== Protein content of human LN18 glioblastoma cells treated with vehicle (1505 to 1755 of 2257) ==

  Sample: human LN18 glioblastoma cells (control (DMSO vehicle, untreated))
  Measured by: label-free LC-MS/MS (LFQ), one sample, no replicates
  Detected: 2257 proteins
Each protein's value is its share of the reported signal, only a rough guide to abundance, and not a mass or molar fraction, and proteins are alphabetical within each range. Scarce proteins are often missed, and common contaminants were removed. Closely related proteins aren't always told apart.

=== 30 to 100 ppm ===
  AAMP Angio-associated migratory cell protein
  ABHD10 Palmitoyl-protein thioesterase ABHD10, mitochondrial
  ACAA2 3-ketoacyl-CoA thiolase, mitochondrial
  ACACA Acetyl-CoA carboxylase 1
  ACBD3 Golgi resident protein GCP60
  ACYP1 Acylphosphatase-1
  ADAR Double-stranded RNA-specific adenosine deaminase
  AFG2B ATPase family gene 2 protein homolog B
  AGPS Alkyldihydroxyacetonephosphate synthase, peroxisomal
  AKR7A2 Aflatoxin B1 aldehyde reductase member 2
  AKT2 RAC-beta serine/threonine-protein kinase
  ALCAM CD166 antigen
  ANAPC7 Anaphase-promoting complex subunit 7
  ANKFY1 Rabankyrin-5
  ANXA4 Annexin A4
  ARF6 ADP-ribosylation factor 6
  ARHGEF1 Rho guanine nucleotide exchange factor 1
  ARMC6 Armadillo repeat-containing protein 6
  ARPC1A Actin-related protein 2/3 complex subunit 1A
  ASCC2 Activating signal cointegrator 1 complex subunit 2
  ATP6V0D1 V-type proton ATPase subunit d 1
  ATP6V1A V-type proton ATPase catalytic subunit A
  ATP6V1E1 V-type proton ATPase subunit E 1
  BAG3 BAG family molecular chaperone regulator 3
  BUD31 Protein BUD31 homolog
  CAT Catalase
  CCDC47 PAT complex subunit CCDC47
  CDC73 Parafibromin
  CDK11B/CDK11A Cyclin-dependent kinase 11B
  CDK6 Cyclin-dependent kinase 6
  CHP1 Calcineurin B homologous protein 1
  CIRBP Cold-inducible RNA-binding protein
  CLNS1A Methylosome subunit pICln
  CLPB Mitochondrial disaggregase
  CNDP2 Cytosolic non-specific dipeptidase
  COPS8 COP9 signalosome complex subunit 8
  COX6B1 Cytochrome c oxidase subunit 6B1
  CPA4 Carboxypeptidase A4
  CPOX Oxygen-dependent coproporphyrinogen-III oxidase, mitochondrial
  CPPED1 Serine/threonine-protein phosphatase CPPED1
  CPSF3 Cleavage and polyadenylation specificity factor subunit 3
  CSTF1 Cleavage stimulation factor subunit 1
  CTBP2 C-terminal-binding protein 2
  CTNNB1 Catenin beta-1
  CTNND1 Catenin delta-1
  CTSA Lysosomal protective protein
  CUL4A Cullin-4A
  CYP51A1 Lanosterol 14-alpha demethylase
  DDX27 Probable ATP-dependent RNA helicase DDX27
  DDX41 Probable ATP-dependent RNA helicase DDX41
  DDX54 ATP-dependent RNA helicase DDX54
  DHX16 Pre-mRNA-splicing factor ATP-dependent RNA helicase DHX16
  DIS3 Exosome complex exonuclease RRP44
  DNAJB11 DnaJ homolog subfamily B member 11
  DR1 Protein Dr1
  EDC4 Enhancer of mRNA-decapping protein 4
  EIF1AY Eukaryotic translation initiation factor 1A, Y-chromosomal
  EIF2B2 Translation initiation factor eIF2B subunit beta
  EIF4A2 Eukaryotic initiation factor 4A-II
  EMC1 ER membrane protein complex subunit 1
  EPN1 Epsin-1
  EPS15L1 Epidermal growth factor receptor substrate 15-like 1
  ERAP2 Endoplasmic reticulum aminopeptidase 2
  ERBIN Erbin
  EXOC1 Exocyst complex component 1
  EXOSC2 Exosome complex component RRP4
  EXOSC3 Exosome complex component RRP40
  EXOSC6 Exosome complex component MTR3
  EXOSC7 Exosome complex component RRP42
  FDFT1 Squalene synthase
  FERMT2 Fermitin family homolog 2
  FMR1 Fragile X messenger ribonucleoprotein 1
  GBF1 Golgi-specific brefeldin A-resistance guanine nucleotide exchange factor 1
  GCLC Glutamate--cysteine ligase catalytic subunit
  GET3 ATPase GET3
  GMFB Glia maturation factor beta
  GOLGA3 Golgin subfamily A member 3
  GPD2 Glycerol-3-phosphate dehydrogenase, mitochondrial
  GSDME Gasdermin-E
  GTF2F2 General transcription factor IIF subunit 2
  GTPBP4 GTP-binding protein 4
  HCFC1 Host cell factor 1
  HDGFL3 Hepatoma-derived growth factor-related protein 3
  HEBP1 Heme-binding protein 1
  HEBP2 Heme-binding protein 2
  HEXIM1 Protein HEXIM1
  HMOX2 Heme oxygenase 2
  HNRNPUL1 Heterogeneous nuclear ribonucleoprotein U-like protein 1
  HSD17B4 Peroxisomal multifunctional enzyme type 2
  HUWE1 E3 ubiquitin-protein ligase HUWE1
  IDH3B Isocitrate dehydrogenase [NAD] subunit beta, mitochondrial
  IFT27 Intraflagellar transport protein 27 homolog
  IMPA1 Inositol monophosphatase 1
  INF2 Inverted formin-2
  ISG15 Ubiquitin-like protein ISG15
  ITCH E3 ubiquitin-protein ligase Itchy homolog
  ITPR3 Inositol 1,4,5-trisphosphate-gated calcium channel ITPR3
  KIF11 Kinesin-like protein KIF11
  KRI1 Protein KRI1 homolog
  L1CAM Neural cell adhesion molecule L1
  LNPEP Leucyl-cystinyl aminopeptidase
  LRRC40 Leucine-rich repeat-containing protein 40
  LSM14A Protein LSM14 homolog A
  LUC7L Putative RNA-binding protein Luc7-like 1
  LZIC Protein LZIC
  MAP1S Microtubule-associated protein 1S
  MAP3K20 Mitogen-activated protein kinase kinase kinase 20
  MAT2B Methionine adenosyltransferase 2 subunit beta
  MBOAT7 Membrane-bound acylglycerophosphatidylinositol O-acyltransferase MBOAT7
  MCAM Cell surface glycoprotein MUC18
  MDN1 Midasin
  METTL14 N(6)-adenosine-methyltransferase non-catalytic subunit METTL14
  MORF4L2 Mortality factor 4-like protein 2
  MPG DNA-3-methyladenine glycosylase
  MPRIP Myosin phosphatase Rho-interacting protein
  MRPS22 Small ribosomal subunit protein mS22
  MRPS34 Small ribosomal subunit protein mS34
  MYO18A Unconventional myosin-XVIIIa
  NAGK N-acetyl-D-glucosamine kinase
  NAXE NAD(P)H-hydrate epimerase
  NCLN BOS complex subunit NCLN
  NDUFA13 NADH dehydrogenase [ubiquinone] 1 alpha subcomplex subunit 13
  NDUFB9 NADH dehydrogenase [ubiquinone] 1 beta subcomplex subunit 9
  NELFB Negative elongation factor B
  NELFE Negative elongation factor E
  NIFK MKI67 FHA domain-interacting nucleolar phosphoprotein
  NOB1 RNA-binding protein NOB1
  NOC4L Nucleolar complex protein 4 homolog
  NOMO1/NOMO2/NOMO3 BOS complex subunit NOMO1
  NPC1 NPC intracellular cholesterol transporter 1
  NR3C1 Glucocorticoid receptor
  NTMT1 N-terminal Xaa-Pro-Lys N-methyltransferase 1
  NUCB1 Nucleobindin-1
  NUCB2 Nucleobindin-2
  NUCKS1 Nuclear ubiquitous casein and cyclin-dependent kinase substrate 1
  NUDT2 Bis(5'-nucleosyl)-tetraphosphatase [asymmetrical]
  NUP214 Nuclear pore complex protein Nup214
  NUP88 Nuclear pore complex protein Nup88
  OAS3 2'-5'-oligoadenylate synthase 3
  OGA Protein O-GlcNAcase
  OPA1 Dynamin-like GTPase OPA1, mitochondrial
  OVCA2 Esterase OVCA2
  OXCT1 Succinyl-CoA:3-ketoacid coenzyme A transferase 1, mitochondrial
  P4HA1 Prolyl 4-hydroxylase subunit alpha-1
  PAK4 Serine/threonine-protein kinase PAK 4
  PBK Lymphokine-activated killer T-cell-originated protein kinase
  PCNP PEST proteolytic signal-containing nuclear protein
  PDCD11 Protein RRP5 homolog
  PDE12 2',5'-phosphodiesterase 12
  PDE5A cGMP-specific 3',5'-cyclic phosphodiesterase
  PDLIM5 PDZ and LIM domain protein 5
  PDPR Pyruvate dehydrogenase phosphatase regulatory subunit, mitochondrial
  PDXK Pyridoxal kinase
  PEF1 Peflin
  PEPD Xaa-Pro dipeptidase
  PGLS 6-phosphogluconolactonase
  PIN1 Peptidyl-prolyl cis-trans isomerase NIMA-interacting 1
  PLAA Phospholipase A-2-activating protein
  PLD3 5'-3' exonuclease PLD3
  PLRG1 Pleiotropic regulator 1
  POLD1 DNA polymerase delta catalytic subunit
  PPP2R2A Serine/threonine-protein phosphatase 2A 55 kDa regulatory subunit B alpha isoform
  PPP4R1 Serine/threonine-protein phosphatase 4 regulatory subunit 1
  PPP5C Serine/threonine-protein phosphatase 5
  PPP6C Serine/threonine-protein phosphatase 6 catalytic subunit
  PPP6R3 Serine/threonine-protein phosphatase 6 regulatory subunit 3
  PRKAG1 5'-AMP-activated protein kinase subunit gamma-1
  PRNP Major prion protein
  PRPF4 U4/U6 small nuclear ribonucleoprotein Prp4
  PSMD10 26S proteasome non-ATPase regulatory subunit 10
  PSMD5 26S proteasome non-ATPase regulatory subunit 5
  PTPA Serine/threonine-protein phosphatase 2A activator
  PUS7 Pseudouridylate synthase 7 homolog
  PWP2 Periodic tryptophan protein 2 homolog
  PYCR1 Pyrroline-5-carboxylate reductase 1, mitochondrial
  PYCR2 Pyrroline-5-carboxylate reductase 2
  PYGL Glycogen phosphorylase, liver form
  RAB34 Ras-related protein Rab-34
  RAB3B Ras-related protein Rab-3B
  RAB3GAP1 Rab3 GTPase-activating protein catalytic subunit
  RAE1 mRNA export factor RAE1
  RANBP3 Ran-binding protein 3
  RASA1 Ras GTPase-activating protein 1
  RAVER1 Ribonucleoprotein PTB-binding 1
  RCL1 RNA 3'-terminal phosphate cyclase-like protein
  RCOR1/RCOR3 REST corepressor 1
  RHOT2 Mitochondrial Rho GTPase 2
  RING1 E3 ubiquitin-protein ligase RING1
  RNF114 E3 ubiquitin-protein ligase RNF114
  RNMT mRNA cap guanine-N(7) methyltransferase
  RPL7L1 Ribosomal protein uL30-like
  SAAL1 Protein SAAL1
  SCARB2 Lysosome membrane protein 2
  SCCPDH Saccharopine dehydrogenase-like oxidoreductase
  SCYL1 N-terminal kinase-like protein
  SEC23B Protein transport protein Sec23B
  SEC24D Protein transport protein Sec24D
  SEC63 Translocation protein SEC63 homolog
  SLC25A1 Tricarboxylate transport protein, mitochondrial
  SMAD4 Mothers against decapentaplegic homolog 4
  SMARCE1 SWI/SNF-related matrix-associated actin-dependent regulator of chromatin subfamily E member 1
  SMN1 Survival motor neuron protein
  SP100 Nuclear autoantigen Sp-100
  SPAG5 Sperm-associated antigen 5
  SRPK1 SRSF protein kinase 1
  SRRM2 Serine/arginine repetitive matrix protein 2
  SRSF10 Serine/arginine-rich splicing factor 10
  SRSF11 Serine/arginine-rich splicing factor 11
  SSU72 RNA polymerase II subunit A C-terminal domain phosphatase SSU72
  STK24 Serine/threonine-protein kinase 24
  SUCLG2 Succinate--CoA ligase [GDP-forming] subunit beta, mitochondrial
  SUGP2 SURP and G-patch domain-containing protein 2
  SUMF2 Inactive C-alpha-formylglycine-generating enzyme 2
  TACC1 Transforming acidic coiled-coil-containing protein 1
  TAF15 TATA-binding protein-associated factor 2N
  TGFB1I1 Transforming growth factor beta-1-induced transcript 1 protein
  THOC1 THO complex subunit 1
  THOC2 THO complex subunit 2
  THOC3 THO complex subunit 3
  THOC5 THO complex subunit 5
  TIA1 Cytotoxic granule associated RNA binding protein TIA1
  TIPRL TIP41-like protein
  TMEM43 Transmembrane protein 43
  TPP2 Tripeptidyl-peptidase 2
  TPX2 Targeting protein for Xklp2
  TRIP12 E3 ubiquitin-protein ligase TRIP12
  TSG101 Tumor susceptibility gene 101 protein
  TSNAX Translin-associated protein X
  TUBG1/TUBG2 Tubulin gamma-1 chain
  TXNDC9 Thioredoxin domain-containing protein 9
  UBA3 NEDD8-activating enzyme E1 catalytic subunit
  UBA6 Ubiquitin-like modifier-activating enzyme 6
  UBE2H Ubiquitin-conjugating enzyme E2 H
  UBE2L6 Ubiquitin/ISG15-conjugating enzyme E2 L6
  UBE2T Ubiquitin-conjugating enzyme E2 T
  USP10 Ubiquitin carboxyl-terminal hydrolase 10
  USP15 Ubiquitin carboxyl-terminal hydrolase 15
  USP39 Ubiquitin carboxyl-terminal hydrolase 39
  UTP4 U3 small nucleolar RNA-associated protein 4 homolog
  VMP1 Vacuole membrane protein 1
  VRK1 Serine/threonine-protein kinase VRK1
  WDR18 WD repeat-containing protein 18
  WDR36 WD repeat-containing protein 36
  WDR77 Methylosome protein WDR77
  XAB2 Pre-mRNA-splicing factor SYF1
  XPNPEP1 Xaa-Pro aminopeptidase 1
  XPO7 Exportin-7
  YIPF6 Protein YIPF6
  ZC3HAV1L Zinc finger CCCH-type antiviral protein 1-like
  ZFR Zinc finger RNA-binding protein
  ZNF326 DBIRD complex subunit ZNF326